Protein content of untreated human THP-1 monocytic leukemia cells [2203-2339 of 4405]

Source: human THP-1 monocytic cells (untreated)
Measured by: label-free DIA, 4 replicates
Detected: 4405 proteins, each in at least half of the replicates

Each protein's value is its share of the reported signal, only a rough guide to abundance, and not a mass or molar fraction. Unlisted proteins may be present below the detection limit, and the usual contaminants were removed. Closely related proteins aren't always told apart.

{"rank": 2203, "gene": "RPL28", "accession": "P46779", "protein": "Large ribosomal subunit protein eL28", "share (ppm)": 70, "seen_in": "4/4"}
{"rank": 2204, "gene": "TERF2IP", "accession": "Q9NYB0", "protein": "Telomeric repeat-binding factor 2-interacting protein 1", "share (ppm)": 69, "seen_in": "4/4"}
{"rank": 2205, "gene": "SNX4", "accession": "O95219", "protein": "Sorting nexin-4", "share (ppm)": 69, "seen_in": "4/4"}
{"rank": 2206, "gene": "TEDC1", "accession": "Q86SX3", "protein": "Tubulin epsilon and delta complex protein 1", "share (ppm)": 69, "seen_in": "4/4"}
{"rank": 2207, "gene": "KIAA2013", "accession": "Q8IYS2", "protein": "Uncharacterized protein KIAA2013", "share (ppm)": 69, "seen_in": "4/4"}
{"rank": 2208, "gene": "XPO6", "accession": "Q96QU8", "protein": "Exportin-6", "share (ppm)": 69, "seen_in": "4/4"}
{"rank": 2209, "gene": "FOXRED1", "accession": "Q96CU9", "protein": "FAD-dependent oxidoreductase domain-containing protein 1", "share (ppm)": 69, "seen_in": "4/4"}
{"rank": 2210, "gene": "DERL1", "accession": "Q9BUN8", "protein": "Derlin-1", "share (ppm)": 69, "seen_in": "4/4"}
{"rank": 2211, "gene": "CHMP7", "accession": "Q8WUX9", "protein": "Charged multivesicular body protein 7", "share (ppm)": 69, "seen_in": "4/4"}
{"rank": 2212, "gene": "ACSS1", "accession": "Q9NUB1", "protein": "Acetyl-coenzyme A synthetase 2-like, mitochondrial", "share (ppm)": 69, "seen_in": "4/4"}
{"rank": 2213, "gene": "BCL2", "accession": "P10415", "protein": "Apoptosis regulator Bcl-2", "share (ppm)": 69, "seen_in": "4/4"}
{"rank": 2214, "gene": "SLX9", "accession": "Q9NSI2", "protein": "Ribosome biogenesis protein SLX9 homolog", "share (ppm)": 69, "seen_in": "4/4"}
{"rank": 2215, "gene": "MTOR", "accession": "P42345", "protein": "Serine/threonine-protein kinase mTOR", "share (ppm)": 69, "seen_in": "4/4"}
{"rank": 2216, "gene": "CRAT", "accession": "P43155", "protein": "Carnitine O-acetyltransferase", "share (ppm)": 69, "seen_in": "3/4"}
{"rank": 2217, "gene": "SREBF2", "accession": "Q12772", "protein": "Sterol regulatory element-binding protein 2", "share (ppm)": 69, "seen_in": "3/4"}
{"rank": 2218, "gene": "GDAP2", "accession": "Q9NXN4", "protein": "Ganglioside-induced differentiation-associated protein 2", "share (ppm)": 69, "seen_in": "4/4"}
{"rank": 2219, "gene": "MCRIP1", "accession": "C9JLW8", "protein": "Mapk-regulated corepressor-interacting protein 1", "share (ppm)": 69, "seen_in": "4/4"}
{"rank": 2220, "gene": "EIF2A", "accession": "Q9BY44", "protein": "Eukaryotic translation initiation factor 2A", "share (ppm)": 69, "seen_in": "4/4"}
{"rank": 2221, "gene": "CXXC5", "accession": "Q7LFL8", "protein": "CXXC-type zinc finger protein 5", "share (ppm)": 69, "seen_in": "4/4"}
{"rank": 2222, "gene": "ADD2", "accession": "P35612", "protein": "Beta-adducin", "share (ppm)": 69, "seen_in": "4/4"}
{"rank": 2223, "gene": "DDX19A", "accession": "Q9NUU7", "protein": "ATP-dependent RNA helicase DDX19A", "share (ppm)": 69, "seen_in": "4/4"}
{"rank": 2224, "gene": "ABHD11", "accession": "Q8NFV4", "protein": "sn-1-specific diacylglycerol lipase ABHD11", "share (ppm)": 69, "seen_in": "4/4"}
{"rank": 2225, "gene": "GBE1", "accession": "Q04446", "protein": "1,4-alpha-glucan-branching enzyme", "share (ppm)": 69, "seen_in": "4/4"}
{"rank": 2226, "gene": "HTATSF1", "accession": "O43719", "protein": "17S U2 SnRNP complex component HTATSF1", "share (ppm)": 69, "seen_in": "4/4"}
{"rank": 2227, "gene": "ATRX", "accession": "P46100", "protein": "Transcriptional regulator ATRX", "share (ppm)": 69, "seen_in": "4/4"}
{"rank": 2228, "gene": "SIPA1", "accession": "Q96FS4", "protein": "Signal-induced proliferation-associated protein 1", "share (ppm)": 69, "seen_in": "4/4"}
{"rank": 2229, "gene": "CMTR1", "accession": "Q8N1G2", "protein": "Cap-specific mRNA (nucleoside-2'-O-)-methyltransferase 1", "share (ppm)": 69, "seen_in": "4/4"}
{"rank": 2230, "gene": "ESS2", "accession": "Q96DF8", "protein": "Splicing factor ESS-2 homolog", "share (ppm)": 69, "seen_in": "4/4"}
{"rank": 2231, "gene": "KATNB1", "accession": "Q9BVA0", "protein": "Katanin p80 WD40 repeat-containing subunit B1", "share (ppm)": 69, "seen_in": "4/4"}
{"rank": 2232, "gene": "TRAPPC13", "accession": "A5PLN9", "protein": "Trafficking protein particle complex subunit 13", "share (ppm)": 68, "seen_in": "4/4"}
{"rank": 2233, "gene": "FADS1", "accession": "O60427", "protein": "Acyl-CoA (8-3)-desaturase", "share (ppm)": 68, "seen_in": "4/4"}
{"rank": 2234, "gene": "PYGL", "accession": "P06737", "protein": "Glycogen phosphorylase, liver form", "share (ppm)": 68, "seen_in": "4/4"}
{"rank": 2235, "gene": "INTS11", "accession": "Q5TA45", "protein": "Integrator complex subunit 11", "share (ppm)": 68, "seen_in": "4/4"}
{"rank": 2236, "gene": "AATF", "accession": "Q9NY61", "protein": "Protein AATF", "share (ppm)": 68, "seen_in": "4/4"}
{"rank": 2237, "gene": "SCARB2", "accession": "Q14108", "protein": "Lysosome membrane protein 2", "share (ppm)": 68, "seen_in": "4/4"}
{"rank": 2238, "gene": "RAB2A", "accession": "P61019", "protein": "Ras-related protein Rab-2A", "share (ppm)": 68, "seen_in": "4/4"}
{"rank": 2239, "gene": "RABL3", "accession": "Q5HYI8", "protein": "Rab-like protein 3", "share (ppm)": 68, "seen_in": "4/4"}
{"rank": 2240, "gene": "KMT2C", "accession": "Q8NEZ4", "protein": "Histone-lysine N-methyltransferase 2C", "share (ppm)": 68, "seen_in": "4/4"}
{"rank": 2241, "gene": "RAD23B", "accession": "P54727", "protein": "UV excision repair protein RAD23 homolog B", "share (ppm)": 68, "seen_in": "4/4"}
{"rank": 2242, "gene": "PIP4K2A", "accession": "P48426", "protein": "Phosphatidylinositol 5-phosphate 4-kinase type-2 alpha", "share (ppm)": 68, "seen_in": "4/4"}
{"rank": 2243, "gene": "TOR4A", "accession": "Q9NXH8", "protein": "Torsin-4A", "share (ppm)": 68, "seen_in": "4/4"}
{"rank": 2244, "gene": "ERLEC1", "accession": "Q96DZ1", "protein": "Endoplasmic reticulum lectin 1", "share (ppm)": 68, "seen_in": "4/4"}
{"rank": 2245, "gene": "BAP1", "accession": "Q92560", "protein": "Ubiquitin carboxyl-terminal hydrolase BAP1", "share (ppm)": 68, "seen_in": "4/4"}
{"rank": 2246, "gene": "DIMT1", "accession": "Q9UNQ2", "protein": "Dimethyladenosine transferase", "share (ppm)": 68, "seen_in": "4/4"}
{"rank": 2247, "gene": "IRAK1", "accession": "P51617", "protein": "Interleukin-1 receptor-associated kinase 1", "share (ppm)": 68, "seen_in": "4/4"}
{"rank": 2248, "gene": "ARFIP2", "accession": "P53365", "protein": "Arfaptin-2", "share (ppm)": 68, "seen_in": "4/4"}
{"rank": 2249, "gene": "AGT", "accession": "P01019", "protein": "Angiotensinogen", "share (ppm)": 68, "seen_in": "4/4"}
{"rank": 2250, "gene": "KLC2", "accession": "Q9H0B6", "protein": "Kinesin light chain 2", "share (ppm)": 68, "seen_in": "4/4"}
{"rank": 2251, "gene": "BRIP1", "accession": "Q9BX63", "protein": "Fanconi anemia group J protein", "share (ppm)": 68, "seen_in": "4/4"}
{"rank": 2252, "gene": "THOC5", "accession": "Q13769", "protein": "THO complex subunit 5", "share (ppm)": 68, "seen_in": "4/4"}
{"rank": 2253, "gene": "TEX264", "accession": "Q9Y6I9", "protein": "Testis-expressed protein 264", "share (ppm)": 68, "seen_in": "4/4"}
{"rank": 2254, "gene": "UPF3B", "accession": "Q9BZI7", "protein": "Regulator of nonsense transcripts 3B", "share (ppm)": 68, "seen_in": "4/4"}
{"rank": 2255, "gene": "RPS6KA4", "accession": "O75676", "protein": "Ribosomal protein S6 kinase alpha-4", "share (ppm)": 68, "seen_in": "4/4"}
{"rank": 2256, "gene": "LRWD1", "accession": "Q9UFC0", "protein": "Leucine-rich repeat and WD repeat-containing protein 1", "share (ppm)": 68, "seen_in": "4/4"}
{"rank": 2257, "gene": "PTPRO", "accession": "Q16827", "protein": "Receptor-type tyrosine-protein phosphatase O", "share (ppm)": 68, "seen_in": "4/4"}
{"rank": 2258, "gene": "GBF1", "accession": "Q92538", "protein": "Golgi-specific brefeldin A-resistance guanine nucleotide exchange factor 1", "share (ppm)": 68, "seen_in": "4/4"}
{"rank": 2259, "gene": "PALS2", "accession": "Q9NZW5", "protein": "Protein PALS2", "share (ppm)": 68, "seen_in": "4/4"}
{"rank": 2260, "gene": "TOR1B", "accession": "O14657", "protein": "Torsin-1B", "share (ppm)": 67, "seen_in": "4/4"}
{"rank": 2261, "gene": "TRIP4", "accession": "Q15650", "protein": "Activating signal cointegrator 1", "share (ppm)": 67, "seen_in": "4/4"}
{"rank": 2262, "gene": "ANAPC1", "accession": "Q9H1A4", "protein": "Anaphase-promoting complex subunit 1", "share (ppm)": 67, "seen_in": "4/4"}
{"rank": 2263, "gene": "PIH1D1", "accession": "Q9NWS0", "protein": "PIH1 domain-containing protein 1", "share (ppm)": 67, "seen_in": "4/4"}
{"rank": 2264, "gene": "MRPL44", "accession": "Q9H9J2", "protein": "Large ribosomal subunit protein mL44", "share (ppm)": 67, "seen_in": "4/4"}
{"rank": 2265, "gene": "WDR43", "accession": "Q15061", "protein": "WD repeat-containing protein 43", "share (ppm)": 67, "seen_in": "4/4"}
{"rank": 2266, "gene": "CHD1L", "accession": "Q86WJ1", "protein": "Chromodomain-helicase-DNA-binding protein 1-like", "share (ppm)": 67, "seen_in": "4/4"}
{"rank": 2267, "gene": "HNRNPD", "accession": "Q14103", "protein": "Heterogeneous nuclear ribonucleoprotein D0", "share (ppm)": 67, "seen_in": "4/4"}
{"rank": 2268, "gene": "PPIP5K2", "accession": "O43314", "protein": "Inositol hexakisphosphate and diphosphoinositol-pentakisphosphate kinase 2", "share (ppm)": 67, "seen_in": "4/4"}
{"rank": 2269, "gene": "IL17RA", "accession": "Q96F46", "protein": "Interleukin-17 receptor A", "share (ppm)": 67, "seen_in": "4/4"}
{"rank": 2270, "gene": "MCMBP", "accession": "Q9BTE3", "protein": "Mini-chromosome maintenance complex-binding protein", "share (ppm)": 67, "seen_in": "4/4"}
{"rank": 2271, "gene": "NMNAT3", "accession": "Q96T66", "protein": "Nicotinamide/nicotinic acid mononucleotide adenylyltransferase 3", "share (ppm)": 67, "seen_in": "4/4"}
{"rank": 2272, "gene": "CTDP1", "accession": "Q9Y5B0", "protein": "RNA polymerase II subunit A C-terminal domain phosphatase", "share (ppm)": 67, "seen_in": "4/4"}
{"rank": 2273, "gene": "RBM15B", "accession": "Q8NDT2", "protein": "Putative RNA-binding protein 15B", "share (ppm)": 67, "seen_in": "4/4"}
{"rank": 2274, "gene": "KIF23", "accession": "Q02241", "protein": "Kinesin-like protein KIF23", "share (ppm)": 67, "seen_in": "4/4"}
{"rank": 2275, "gene": "RFC1", "accession": "P35251", "protein": "Replication factor C subunit 1", "share (ppm)": 67, "seen_in": "4/4"}
{"rank": 2276, "gene": "KIFBP", "accession": "Q96EK5", "protein": "KIF-binding protein", "share (ppm)": 67, "seen_in": "4/4"}
{"rank": 2277, "gene": "KIAA0930", "accession": "Q6ICG6", "protein": "Uncharacterized protein KIAA0930", "share (ppm)": 67, "seen_in": "4/4"}
{"rank": 2278, "gene": "YWHAG", "accession": "P61981", "protein": "14-3-3 protein gamma", "share (ppm)": 67, "seen_in": "4/4"}
{"rank": 2279, "gene": "TRAPPC8", "accession": "Q9Y2L5", "protein": "Trafficking protein particle complex subunit 8", "share (ppm)": 67, "seen_in": "4/4"}
{"rank": 2280, "gene": "IKBKB", "accession": "O14920", "protein": "Inhibitor of nuclear factor kappa-B kinase subunit beta", "share (ppm)": 66, "seen_in": "4/4"}
{"rank": 2281, "gene": "LRP8", "accession": "Q14114", "protein": "Low-density lipoprotein receptor-related protein 8", "share (ppm)": 66, "seen_in": "4/4"}
{"rank": 2282, "gene": "SARS1", "accession": "P49591", "protein": "Serine--tRNA ligase, cytoplasmic", "share (ppm)": 66, "seen_in": "4/4"}
{"rank": 2283, "gene": "TNS3", "accession": "Q68CZ2", "protein": "Tensin-3", "share (ppm)": 66, "seen_in": "4/4"}
{"rank": 2284, "gene": "RELCH", "accession": "Q9P260", "protein": "RAB11-binding protein RELCH", "share (ppm)": 66, "seen_in": "4/4"}
{"rank": 2285, "gene": "DAZAP1", "accession": "Q96EP5", "protein": "DAZ-associated protein 1", "share (ppm)": 66, "seen_in": "4/4"}
{"rank": 2286, "gene": "DHDDS", "accession": "Q86SQ9", "protein": "Dehydrodolichyl diphosphate synthase complex subunit DHDDS", "share (ppm)": 66, "seen_in": "4/4"}
{"rank": 2287, "gene": "TUBE1", "accession": "Q9UJT0", "protein": "Tubulin epsilon chain", "share (ppm)": 66, "seen_in": "4/4"}
{"rank": 2288, "gene": "ANAPC2", "accession": "Q9UJX6", "protein": "Anaphase-promoting complex subunit 2", "share (ppm)": 66, "seen_in": "4/4"}
{"rank": 2289, "gene": "COMMD3", "accession": "Q9UBI1", "protein": "COMM domain-containing protein 3", "share (ppm)": 66, "seen_in": "4/4"}
{"rank": 2290, "gene": "FLI1", "accession": "Q01543", "protein": "Friend leukemia integration 1 transcription factor", "share (ppm)": 66, "seen_in": "4/4"}
{"rank": 2291, "gene": "TIMM44", "accession": "O43615", "protein": "Mitochondrial import inner membrane translocase subunit TIM44", "share (ppm)": 66, "seen_in": "4/4"}
{"rank": 2292, "gene": "TTC38", "accession": "Q5R3I4", "protein": "Tetratricopeptide repeat protein 38", "share (ppm)": 66, "seen_in": "4/4"}
{"rank": 2293, "gene": "YARS2", "accession": "Q9Y2Z4", "protein": "Tyrosine--tRNA ligase, mitochondrial", "share (ppm)": 66, "seen_in": "4/4"}
{"rank": 2294, "gene": "NELFCD", "accession": "Q8IXH7", "protein": "Negative elongation factor C/D", "share (ppm)": 66, "seen_in": "4/4"}
{"rank": 2295, "gene": "TBCD", "accession": "Q9BTW9", "protein": "Tubulin-specific chaperone D", "share (ppm)": 66, "seen_in": "4/4"}
{"rank": 2296, "gene": "DENND1B", "accession": "Q6P3S1", "protein": "DENN domain-containing protein 1B", "share (ppm)": 66, "seen_in": "4/4"}
{"rank": 2297, "gene": "CTNNA1", "accession": "P35221", "protein": "Catenin alpha-1", "share (ppm)": 66, "seen_in": "4/4"}
{"rank": 2298, "gene": "ZC3H7A", "accession": "Q8IWR0", "protein": "Zinc finger CCCH domain-containing protein 7A", "share (ppm)": 66, "seen_in": "4/4"}
{"rank": 2299, "gene": "MTCL2", "accession": "O94964", "protein": "Microtubule cross-linking factor 2", "share (ppm)": 66, "seen_in": "4/4"}
{"rank": 2300, "gene": "F13A1", "accession": "P00488", "protein": "Coagulation factor XIII A chain", "share (ppm)": 66, "seen_in": "4/4"}
{"rank": 2301, "gene": "STX5", "accession": "Q13190", "protein": "Syntaxin-5", "share (ppm)": 66, "seen_in": "4/4"}
{"rank": 2302, "gene": "VPS53", "accession": "Q5VIR6", "protein": "Vacuolar protein sorting-associated protein 53 homolog", "share (ppm)": 66, "seen_in": "4/4"}
{"rank": 2303, "gene": "POLE3", "accession": "Q9NRF9", "protein": "DNA polymerase epsilon subunit 3", "share (ppm)": 66, "seen_in": "4/4"}
{"rank": 2304, "gene": "ZPR1", "accession": "O75312", "protein": "Zinc finger protein ZPR1", "share (ppm)": 66, "seen_in": "4/4"}
{"rank": 2305, "gene": "LPCAT1", "accession": "Q8NF37", "protein": "Lysophosphatidylcholine acyltransferase 1", "share (ppm)": 66, "seen_in": "4/4"}
{"rank": 2306, "gene": "HDHD3", "accession": "Q9BSH5", "protein": "Haloacid dehalogenase-like hydrolase domain-containing protein 3", "share (ppm)": 65, "seen_in": "4/4"}
{"rank": 2307, "gene": "POLR1A", "accession": "O95602", "protein": "DNA-directed RNA polymerase I subunit RPA1", "share (ppm)": 65, "seen_in": "4/4"}
{"rank": 2308, "gene": "B3GAT3", "accession": "O94766", "protein": "Galactosylgalactosylxylosylprotein 3-beta-glucuronosyltransferase 3", "share (ppm)": 65, "seen_in": "4/4"}
{"rank": 2309, "gene": "ABCF1", "accession": "Q8NE71", "protein": "ATP-binding cassette sub-family F member 1", "share (ppm)": 65, "seen_in": "4/4"}
{"rank": 2310, "gene": "SAMD1", "accession": "Q6SPF0", "protein": "Sterile alpha motif domain-containing protein 1", "share (ppm)": 65, "seen_in": "4/4"}
{"rank": 2311, "gene": "AP3D1", "accession": "O14617", "protein": "AP-3 complex subunit delta-1", "share (ppm)": 65, "seen_in": "4/4"}
{"rank": 2312, "gene": "FAM114A1", "accession": "Q8IWE2", "protein": "Protein NOXP20", "share (ppm)": 65, "seen_in": "4/4"}
{"rank": 2313, "gene": "IKZF1", "accession": "Q13422", "protein": "DNA-binding protein Ikaros", "share (ppm)": 65, "seen_in": "4/4"}
{"rank": 2314, "gene": "KANSL1", "accession": "Q7Z3B3", "protein": "KAT8 regulatory NSL complex subunit 1", "share (ppm)": 65, "seen_in": "4/4"}
{"rank": 2315, "gene": "GOLGA8O/GOLGA8N/GOLGA8Q/…", "accession": "A6NCC3", "protein": "Golgin subfamily A member 8O", "share (ppm)": 65, "seen_in": "4/4"}
{"rank": 2316, "gene": "STAU1", "accession": "O95793", "protein": "Double-stranded RNA-binding protein Staufen homolog 1", "share (ppm)": 65, "seen_in": "4/4"}
{"rank": 2317, "gene": "RAB32", "accession": "Q13637", "protein": "Ras-related protein Rab-32", "share (ppm)": 65, "seen_in": "4/4"}
{"rank": 2318, "gene": "FBLN1", "accession": "P23142", "protein": "Fibulin-1", "share (ppm)": 65, "seen_in": "4/4"}
{"rank": 2319, "gene": "GCC1", "accession": "Q96CN9", "protein": "GRIP and coiled-coil domain-containing protein 1", "share (ppm)": 65, "seen_in": "4/4"}
{"rank": 2320, "gene": "C7orf25", "accession": "Q9BPX7", "protein": "UPF0415 protein C7orf25", "share (ppm)": 65, "seen_in": "4/4"}
{"rank": 2321, "gene": "FCGRT", "accession": "P55899", "protein": "IgG receptor FcRn large subunit p51", "share (ppm)": 65, "seen_in": "4/4"}
{"rank": 2322, "gene": "ANKS1A", "accession": "Q92625", "protein": "Ankyrin repeat and SAM domain-containing protein 1A", "share (ppm)": 65, "seen_in": "4/4"}
{"rank": 2323, "gene": "INTS10", "accession": "Q9NVR2", "protein": "Integrator complex subunit 10", "share (ppm)": 65, "seen_in": "4/4"}
{"rank": 2324, "gene": "CC2D1A", "accession": "Q6P1N0", "protein": "Coiled-coil and C2 domain-containing protein 1A", "share (ppm)": 64, "seen_in": "4/4"}
{"rank": 2325, "gene": "ABHD17A", "accession": "Q96GS6", "protein": "Alpha/beta hydrolase domain-containing protein 17A", "share (ppm)": 64, "seen_in": "3/4"}
{"rank": 2326, "gene": "PRRC2C", "accession": "Q9Y520", "protein": "Protein PRRC2C", "share (ppm)": 64, "seen_in": "4/4"}
{"rank": 2327, "gene": "TUBGCP3", "accession": "Q96CW5", "protein": "Gamma-tubulin complex component 3", "share (ppm)": 64, "seen_in": "4/4"}
{"rank": 2328, "gene": "MTM1", "accession": "Q13496", "protein": "Myotubularin", "share (ppm)": 64, "seen_in": "4/4"}
{"rank": 2329, "gene": "AHCTF1", "accession": "Q8WYP5", "protein": "Protein ELYS", "share (ppm)": 64, "seen_in": "4/4"}
{"rank": 2330, "gene": "CSK", "accession": "P41240", "protein": "Tyrosine-protein kinase CSK", "share (ppm)": 64, "seen_in": "4/4"}
{"rank": 2331, "gene": "CUL9", "accession": "Q8IWT3", "protein": "Cullin-9", "share (ppm)": 64, "seen_in": "4/4"}
{"rank": 2332, "gene": "THUMPD3", "accession": "Q9BV44", "protein": "tRNA (guanine(6)-N(2))-methyltransferase THUMP3", "share (ppm)": 64, "seen_in": "4/4"}
{"rank": 2333, "gene": "CCDC22", "accession": "O60826", "protein": "Coiled-coil domain-containing protein 22", "share (ppm)": 64, "seen_in": "4/4"}
{"rank": 2334, "gene": "LGALS3", "accession": "P17931", "protein": "Galectin-3", "share (ppm)": 64, "seen_in": "4/4"}
{"rank": 2335, "gene": "STAG2", "accession": "Q8N3U4", "protein": "Cohesin subunit SA-2", "share (ppm)": 64, "seen_in": "4/4"}
{"rank": 2336, "gene": "ABHD16A", "accession": "O95870", "protein": "Phosphatidylserine lipase ABHD16A", "share (ppm)": 64, "seen_in": "4/4"}
{"rank": 2337, "gene": "TMED1", "accession": "Q13445", "protein": "Transmembrane emp24 domain-containing protein 1", "share (ppm)": 64, "seen_in": "4/4"}
{"rank": 2338, "gene": "EDC4", "accession": "Q6P2E9", "protein": "Enhancer of mRNA-decapping protein 4", "share (ppm)": 64, "seen_in": "4/4"}
{"rank": 2339, "gene": "CKAP5", "accession": "Q14008", "protein": "Cytoskeleton-associated protein 5", "share (ppm)": 64, "seen_in": "4/4"}